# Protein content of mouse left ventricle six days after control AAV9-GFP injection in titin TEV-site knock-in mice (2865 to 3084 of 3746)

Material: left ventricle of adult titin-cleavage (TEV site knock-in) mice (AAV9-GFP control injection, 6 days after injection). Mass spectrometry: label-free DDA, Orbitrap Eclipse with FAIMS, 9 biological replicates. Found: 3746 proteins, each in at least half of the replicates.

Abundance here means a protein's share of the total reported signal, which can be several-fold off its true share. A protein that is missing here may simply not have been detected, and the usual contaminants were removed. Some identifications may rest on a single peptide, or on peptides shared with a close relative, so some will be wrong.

2865. Ppp2r5d (Serine/threonine-protein phosphatase 2A 56 kDa regulatory subunit): 1.3 ppm
2866. Cask (Peripheral plasma membrane protein CASK): 1.3 ppm
2867. Spryd4 (SPRY domain-containing protein 4): 1.3 ppm
2868. Lonp2 (Lon protease homolog 2, peroxisomal): 1.3 ppm
2869. Abhd6 (Monoacylglycerol lipase ABHD6): 1.3 ppm
2870. RO60 (RNA-binding protein Ro60): 1.3 ppm
2871. Shmt1 (Serine hydroxymethyltransferase): 1.3 ppm
2872. Sars2 (Serine--tRNA ligase, mitochondrial): 1.3 ppm
2873. Rufy1 (RUN and FYVE domain-containing protein 1): 1.3 ppm
2874. Ppip5k2 (Inositol hexakisphosphate and diphosphoinositol-pentakisphosphate kinase 2): 1.3 ppm
2875. Vipas39 (Spermatogenesis-defective protein 39 homolog): 1.3 ppm
2876. Isyna1 (Inositol-3-phosphate synthase 1): 1.3 ppm
2877. Serpine2 (Glia-derived nexin): 1.3 ppm
2878. Rpl35a (Large ribosomal subunit protein eL33): 1.3 ppm
2879. Acy1 (N-acyl-L-amino-acid amidohydrolase): 1.3 ppm
2880. Smarca5 (SWI/SNF-related matrix-associated actin-dependent regulator of chromatin subfamily A member 5): 1.3 ppm
2881. Mtus1 (Microtubule-associated tumor suppressor 1 homolog): 1.3 ppm
2882. Fv1 (Friend virus susceptibility protein 1): 1.3 ppm
2883. Iglv3 (Immunoglobulin lambda variable 3): 1.3 ppm
2884. Gnl3 (Guanine nucleotide-binding protein-like 3): 1.3 ppm
2885. Ipo11 (Importin-11): 1.3 ppm
2886. Caskin2 (Caskin-2): 1.3 ppm
2887. Naa35 (N-alpha-acetyltransferase 35, NatC auxiliary subunit): 1.3 ppm
2888. Mllt1 (Btk-PH-domain binding protein): 1.3 ppm
2889. Nelfb (Negative elongation factor B): 1.3 ppm
2890. Papss2 (3'-phosphoadenosine-5'-phosphosulfate synthase): 1.3 ppm
2891. Ces2g (Carboxylic ester hydrolase): 1.2 ppm
2892. Gm11639 (Predicted gene 11639): 1.2 ppm
2893. Higd1a (HIG1 domain family member 1A, mitochondrial): 1.2 ppm
2894. Abhd18 (Protein ABHD18): 1.2 ppm
2895. Sart3 (Spliceosome associated factor 3, U4/U6 recycling protein): 1.2 ppm
2896. Pds5a (Sister chromatid cohesion protein PDS5 homolog A): 1.2 ppm
2897. Stat6 (Signal transducer and transcription activator 6): 1.2 ppm
2898. Uros (Hydroxymethylbilane hydrolyase [cyclizing]): 1.2 ppm
2899. Mpdz (Multiple PDZ domain protein): 1.2 ppm
2900. Ints6l (Integrator complex subunit 6-like): 1.2 ppm
2901. Commd8 (COMM domain-containing protein 8): 1.2 ppm
2902. Dtx3l (E3 ubiquitin-protein ligase DTX3L): 1.2 ppm
2903. Afg3l1 (Mitochondrial inner membrane m-AAA protease component AFG3L1): 1.2 ppm
2904. Stx6 (Syntaxin-6): 1.2 ppm
2905. Cep68 (Centrosomal protein of 68 kDa): 1.2 ppm
2906. Sh2d4a (SH2 domain-containing protein 4A): 1.2 ppm
2907. C8b (Complement component C8 beta chain): 1.2 ppm
2908. Mix23 (Protein MIX23): 1.2 ppm
2909. Ppm1l (Protein phosphatase 1L): 1.2 ppm
2910. Baz1b (Tyrosine-protein kinase BAZ1B): 1.2 ppm
2911. Cfap46 (Cilia and flagella-associated protein 46): 1.2 ppm
2912. Hip1r (Huntingtin-interacting protein 1-related protein): 1.2 ppm
2913. Srpk2 (SRSF protein kinase 2): 1.2 ppm
2914. Slc25a46 (Mitochondrial outer membrane protein SLC25A46): 1.2 ppm
2915. Kdm1a (Lysine-specific histone demethylase 1A): 1.2 ppm
2916. Gmppa (Mannose-1-phosphate guanyltransferase alpha): 1.2 ppm
2917. Tkfc (Triokinase/FMN cyclase): 1.2 ppm
2918. Exoc1 (Exocyst complex component 1): 1.2 ppm
2919. Kalrn (Non-specific serine/threonine protein kinase): 1.2 ppm
2920. Capn5 (Calpain-5): 1.2 ppm
2921. Sec24d (Sec24-related gene family, member D (S. cerevisiae)): 1.2 ppm
2922. Sbf1 (Myotubularin-related protein 5): 1.2 ppm
2923. Kif13b (Kinesin family member 13B): 1.2 ppm
2924. Mycbp2 (E3 ubiquitin-protein ligase MYCBP2): 1.2 ppm
2925. Sfrp1 (Secreted frizzled-related protein 1): 1.2 ppm
2926. Itgb2 (Integrin beta): 1.2 ppm
2927. Gria4 (Glutamate receptor 4): 1.2 ppm
2928. Bnip3 (BCL2/adenovirus E1B 19 kDa protein-interacting protein 3): 1.2 ppm
2929. Rela (Transcription factor p65): 1.2 ppm
2930. Dnajc8 (DnaJ homolog subfamily C member 8): 1.2 ppm
2931. Pdgfrb (Platelet-derived growth factor receptor beta): 1.2 ppm
2932. Srsf11 (Serine and arginine-rich-splicing factor 11): 1.2 ppm
2933. Ccny (Cyclin-Y): 1.2 ppm
2934. Cradd (Death domain-containing protein CRADD): 1.2 ppm
2935. Mvk (Mevalonate kinase): 1.2 ppm
2936. Otud4 (OTU domain-containing protein 4): 1.2 ppm
2937. Ifit2 (Ifit2 protein): 1.2 ppm
2938. Stab1 (Stabilin-1): 1.2 ppm
2939. Hax1 (HCLS1-associated protein X-1): 1.2 ppm
2940. Mtrf1l (Peptide chain release factor 1-like, mitochondrial): 1.1 ppm
2941. Sec24b (Sec24-related gene family, member B (S. cerevisiae)): 1.1 ppm
2942. Kif1c (Kinesin-like protein KIF1C): 1.1 ppm
2943. G3bp2 (Ras GTPase-activating protein-binding protein 2): 1.1 ppm
2944. Wdr48 (WD repeat-containing protein 48): 1.1 ppm
2945. Eif2b4 (Translation initiation factor eIF-2B subunit delta): 1.1 ppm
2946. Col12a1 (Collagen alpha-1(XII) chain): 1.1 ppm
2947. Clta (Clathrin light chain): 1.1 ppm
2948. Csdc2 (Cold shock domain-containing protein C2): 1.1 ppm
2949. Ddx19a (ATP-dependent RNA helicase DDX19A): 1.1 ppm
2950. Mrpl47 (Large ribosomal subunit protein uL29m): 1.1 ppm
2951. Nek9 (Serine/threonine-protein kinase Nek9): 1.1 ppm
2952. Sh2b1 (SH2B adapter protein 1): 1.1 ppm
2953. Paip2 (Polyadenylate-binding protein-interacting protein 2): 1.1 ppm
2954. Hs1bp3 (HCLS1-binding protein 3): 1.1 ppm
2955. Agt (Angiotensin 1-10): 1.1 ppm
2956. Ighv2-3 (Immunoglobulin heavy variable 2-3): 1.1 ppm
2957. Anapc5 (Anaphase-promoting complex subunit 5): 1.1 ppm
2958. Gphn (Molybdopterin molybdenumtransferase): 1.1 ppm
2959. Snx7 (Sorting nexin-7): 1.1 ppm
2960. Dmpk (Non-specific serine/threonine protein kinase): 1.1 ppm
2961. Ighv8-8 (Immunoglobulin heavy variable 8-8): 1.1 ppm
2962. Nmral1 (NmrA-like family domain-containing protein 1): 1.1 ppm
2963. Cog2 (Conserved oligomeric Golgi complex subunit 2): 1.1 ppm
2964. Eif2b3 (Eukaryotic translation initiation factor 2B, subunit 3): 1.1 ppm
2965. Necap2 (Adaptin ear-binding coat-associated protein 2): 1.1 ppm
2966. Armt1 (Damage-control phosphatase ARMT1): 1.1 ppm
2967. Nup54 (Nuclear pore complex protein Nup54): 1.1 ppm
2968. Actbl2 (Beta-actin-like protein 2): 1.1 ppm
2969. Tmod2 (Tropomodulin-2): 1.1 ppm
2970. Lias (Lipoyl synthase, mitochondrial): 1.1 ppm
2971. Shank3 (SH3 and multiple ankyrin repeat domains protein 3): 1.1 ppm
2972. Igkv12-38 (Immunoglobulin kappa chain variable 12-38): 1.1 ppm
2973. Chmp3 (Charged multivesicular body protein 3): 1.1 ppm
2974. Gtf3c4 (General transcription factor 3C polypeptide 4): 1.1 ppm
2975. Lpcat3 (Lysophospholipid acyltransferase 5): 1.1 ppm
2976. Tbc1d13 (TBC1 domain family member 13): 1.1 ppm
2977. Prps1l1 (Ribose-phosphate diphosphokinase): 1.1 ppm
2978. Fam20b (Glycosaminoglycan xylosylkinase): 1.1 ppm
2979. Pdf (Peptide deformylase, mitochondrial): 1.1 ppm
2980. Vta1 (Vacuolar protein sorting-associated protein VTA1 homolog): 1.1 ppm
2981. Dhx29 (ATP-dependent RNA helicase DHX29): 1.1 ppm
2982. Psmb5 (Proteasome subunit beta type-5): 1.1 ppm
2983. Pex6 (Peroxisomal ATPase PEX6): 1.1 ppm
2984. Rprd1b (Regulation of nuclear pre-mRNA domain-containing protein 1B): 1.1 ppm
2985. AU040320 (Expressed sequence AU040320): 1.1 ppm
2986. Plin1 (Perilipin-1): 1.1 ppm
2987. Lamtor1 (Ragulator complex protein LAMTOR1): 1.1 ppm
2988. Cog7 (Conserved oligomeric Golgi complex subunit 7): 1 ppm
2989. Lipt2 (Octanoyl-[acyl-carrier-protein]:protein N-octanoyltransferase LIPT2, mitochondrial): 1 ppm
2990. Gucy1a1 (Guanylate cyclase soluble subunit alpha-1): 1 ppm
2991. Igkv13-85 (Immunoglobulin kappa chain variable 13-85): 1 ppm
2992. Plscr3 (Phospholipid scramblase 3): 1 ppm
2993. B4gat1 (Beta-1,4-glucuronyltransferase 1): 1 ppm
2994. Adck5 (Uncharacterized aarF domain-containing protein kinase 5): 1 ppm
2995. Ssr3 (Translocon-associated protein subunit gamma): 1 ppm
2996. Phykpl (5-phosphohydroxy-L-lysine phospho-lyase): 1 ppm
2997. Ighv3-6 (Ig heavy chain V region 3-6): 1 ppm
2998. Bend6 (BEN domain-containing protein 6): 1 ppm
2999. Tbce (Tubulin-specific chaperone E): 1 ppm
3000. Itgb3 (Integrin beta-3): 1 ppm
3001. Mrps33 (Small ribosomal subunit protein mS33): 1 ppm
3002. Bdp1 (Transcription factor TFIIIB component B'' homolog): 1 ppm
3003. Dsg2 (Desmoglein-2): 1 ppm
3004. Bnip1 (Vesicle transport protein SEC20): 1 ppm
3005. Dr1 (Protein Dr1): 1 ppm
3006. Snrnp40 (U5 small nuclear ribonucleoprotein 40 kDa protein): 1 ppm
3007. Rhob (Rho-related GTP-binding protein RhoB): 1 ppm
3008. Ermp1 (Endoplasmic reticulum metallopeptidase 1): 1 ppm
3009. Caskin1 (Caskin-1): 1 ppm
3010. Mia2 (Melanoma inhibitory activity protein 2): 1 ppm
3011. Ggt5 (Glutathione hydrolase 5 proenzyme): 1 ppm
3012. Asic4 (Acid-sensing ion channel 4): 1 ppm
3013. Kif1b (Kinesin-like protein KIF1B): 1 ppm
3014. Tmem167b (Protein kish-B): 1 ppm
3015. Wdr45b (WD repeat domain phosphoinositide-interacting protein 3): 1 ppm
3016. Armc6 (Armadillo repeat-containing protein 6): 1 ppm
3017. Lrba (Lipopolysaccharide-responsive and beige-like anchor protein): 1 ppm
3018. Pfdn1 (Prefoldin 1): 1 ppm
3019. Mief1 (Mitochondrial dynamics protein MID51): 1 ppm
3020. Snap29 (Synaptosomal-associated protein 29): 1 ppm
3021. Akt1 (Non-specific serine/threonine protein kinase): 1 ppm
3022. Rida (2-iminobutanoate/2-iminopropanoate deaminase): 1 ppm
3023. Vps4a (Vacuolar protein sorting-associated protein 4A): 0.99 ppm
3024. Sgpl1 (Sphingosine-1-phosphate lyase 1): 0.99 ppm
3025. Kpna2 (Importin subunit alpha-1): 0.99 ppm
3026. Catsperb (Cation channel sperm-associated auxiliary subunit beta): 0.99 ppm
3027. Ctps2 (CTP synthase 2): 0.99 ppm
3028. Tbc1d5 (TBC1 domain family member 5): 0.99 ppm
3029. Epb41l3 (Band 4.1-like protein 3): 0.98 ppm
3030. Ankfy1 (Rabankyrin-5): 0.98 ppm
3031. Cbr3 (Carbonyl reductase [NADPH] 3): 0.98 ppm
3032. Prkd2 (Serine/threonine-protein kinase D2): 0.98 ppm
3033. Ipo4 (Importin-4): 0.98 ppm
3034. Atrx (Transcriptional regulator ATRX): 0.98 ppm
3035. Pigk (GPI-anchor transamidase): 0.98 ppm
3036. Lats1 (Serine/threonine-protein kinase LATS1): 0.97 ppm
3037. Carnmt1 (Carnosine N-methyltransferase): 0.97 ppm
3038. Rptor (Regulatory-associated protein of mTOR): 0.97 ppm
3039. Trip11 (Thyroid hormone receptor interactor 11): 0.97 ppm
3040. Gpsm1 (G-protein-signaling modulator 1): 0.97 ppm
3041. Rnase4 (Ribonuclease 4): 0.97 ppm
3042. Tgfbr3 (Transforming growth factor beta receptor type 3): 0.97 ppm
3043. Perp (p53 apoptosis effector related to PMP-22): 0.97 ppm
3044. Cdipt (CDP-diacylglycerol--inositol 3-phosphatidyltransferase): 0.97 ppm
3045. Ythdc2 (3'-5' RNA helicase YTHDC2): 0.97 ppm
3046. Glmp (Glycosylated lysosomal membrane protein): 0.96 ppm
3047. Fam98c (Family with sequence similarity 98, member C): 0.96 ppm
3048. Fto (Alpha-ketoglutarate-dependent dioxygenase FTO): 0.96 ppm
3049. Atp6v1c1 (V-type proton ATPase subunit C): 0.96 ppm
3050. Greb1 (Protein GREB1): 0.96 ppm
3051. Chmp5 (Charged multivesicular body protein 5): 0.96 ppm
3052. Stard10 (START domain-containing protein 10): 0.96 ppm
3053. Exoc3 (Exocyst complex component 3): 0.96 ppm
3054. Man2a1 (Alpha-mannosidase 2): 0.96 ppm
3055. Htt (Huntingtin): 0.95 ppm
3056. Plscr4 (Phospholipid scramblase 4): 0.95 ppm
3057. Ppt2 (Lysosomal thioesterase PPT2): 0.95 ppm
3058. Fkbp5 (Peptidyl-prolyl cis-trans isomerase FKBP5): 0.95 ppm
3059. Scn7a (Sodium channel protein type 7 subunit alpha): 0.95 ppm
3060. Zfpl1 (Zinc finger protein-like 1): 0.95 ppm
3061. Gm38431 (Predicted gene, 38431): 0.94 ppm
3062. Metap1d (Methionine aminopeptidase 1D, mitochondrial): 0.94 ppm
3063. Mrps10 (Small ribosomal subunit protein uS10m): 0.94 ppm
3064. Fundc2 (FUN14 domain-containing protein 2): 0.94 ppm
3065. Daam1 (Disheveled-associated activator of morphogenesis 1): 0.94 ppm
3066. Ccdc22 (Coiled-coil domain-containing protein 22): 0.93 ppm
3067. Pgs1 (CDP-diacylglycerol--glycerol-3-phosphate 3-phosphatidyltransferase, mitochondrial): 0.93 ppm
3068. Gnb3 (Guanine nucleotide-binding protein G(I)/G(S)/G(T) subunit beta-3): 0.93 ppm
3069. Bud31 (Protein BUD31 homolog): 0.92 ppm
3070. Nrxn2 (Neurexin-2): 0.92 ppm
3071. Ighv9-1 (Immunoglobulin heavy variable 9-1): 0.92 ppm
3072. Sirt2 (NAD-dependent protein deacetylase sirtuin-2): 0.92 ppm
3073. Pfdn6 (Prefoldin subunit 6): 0.92 ppm
3074. Pdcd4 (Programmed cell death protein 4): 0.91 ppm
3075. Morf4l1 (Mortality factor 4-like protein 1): 0.91 ppm
3076. Pde4d (3',5'-cyclic-AMP phosphodiesterase 4D): 0.91 ppm
3077. Rrm2b (Ribonucleoside-diphosphate reductase subunit M2 B): 0.91 ppm
3078. Anapc4 (Anaphase-promoting complex subunit 4): 0.91 ppm
3079. Rnf20 (E3 ubiquitin protein ligase): 0.91 ppm
3080. Ruvbl2 (RuvB-like 2): 0.91 ppm
3081. Rsc1a1 (Regulatory solute carrier protein family 1 member 1): 0.9 ppm
3082. Mical3 ([F-actin]-monooxygenase MICAL3): 0.9 ppm
3083. Commd9 (COMM domain-containing protein 9): 0.9 ppm
3084. Ring1 (E3 ubiquitin-protein ligase RING1): 0.9 ppm